== CAMPLR22A2D_LOCUS3278 – Prohibitin, Triticum aestivum ==

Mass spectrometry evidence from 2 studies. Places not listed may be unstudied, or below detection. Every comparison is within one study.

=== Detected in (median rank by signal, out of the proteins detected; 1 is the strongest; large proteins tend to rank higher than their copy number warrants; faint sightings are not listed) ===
  root  rank 550 of 6100 (1 study)
  wheat flour  rank 410 of 1900 (1 study)
  sourdough (microbial community with Triticum aestivum)  rank 1300 of 2500 (1 study)